## Palm2 – Paralemmin-2, Mus musculus

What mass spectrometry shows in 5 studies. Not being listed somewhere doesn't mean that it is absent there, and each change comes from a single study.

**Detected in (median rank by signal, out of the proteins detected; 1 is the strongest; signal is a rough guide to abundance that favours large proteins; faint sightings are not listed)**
- sciatic nerve — no. 3500 of 7000 (3 studies, 3400 to 4000)
- dorsal root ganglion — no. 5600 of 8800 (2 studies, 5100 to 6000)

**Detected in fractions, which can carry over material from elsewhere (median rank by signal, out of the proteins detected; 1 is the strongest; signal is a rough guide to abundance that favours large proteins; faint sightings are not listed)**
- lens, membranes — no. 64 of 330 (1 study)
- lens, cytoskeleton — no. 52 of 200 (1 study)

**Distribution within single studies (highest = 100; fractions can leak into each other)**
- dorsal spinal cord 100, sciatic nerve 41, dorsal root ganglion 22, paw skin 10

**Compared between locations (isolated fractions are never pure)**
- Mus musculus | dorsal spinal cord vs dorsal root ganglia | 4.7× higher (n=6)